Atp8b1 Phospholipid-transporting ATPase IC, Rattus norvegicus

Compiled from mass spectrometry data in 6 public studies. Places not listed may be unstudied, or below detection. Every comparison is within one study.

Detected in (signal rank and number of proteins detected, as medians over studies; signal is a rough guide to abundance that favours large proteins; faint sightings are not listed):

submandibular gland; rank 690 of 4700 (1 study)
cerebral cortex; rank 670 of 3900 (1 study)
prostate; rank 1500 of 3900 (1 study)
INS-1 832/13 cells; rank 1400 of 3200 (1 study)
INS-1E cells; rank 4200 of 10000 (1 study)

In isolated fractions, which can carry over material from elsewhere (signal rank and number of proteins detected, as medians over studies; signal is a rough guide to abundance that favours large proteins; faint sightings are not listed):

INS-1E cells, nucleus; rank 2100 of 9300 (1 study)
INS-1E cells, membranes; rank 2500 of 9300 (1 study)

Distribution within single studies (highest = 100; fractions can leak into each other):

fractions of INS-1E cells: nucleus 100, membranes 63, whole 30

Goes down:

thapsigargin 200 nM (16 h) vs untreated — rat INS-1E insulinoma cells — 1.5-fold (n=2)
thapsigargin 200 nM (24 h) vs untreated — rat INS-1E insulinoma cells — 1.8-fold (n=2)

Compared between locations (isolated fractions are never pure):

membrane fraction vs total lysate — Rattus norvegicus INS-1E cells — 1.7-fold higher (n=3)
nucleus vs total lysate — Rattus norvegicus INS-1E cells — 3.2-fold higher (n=3)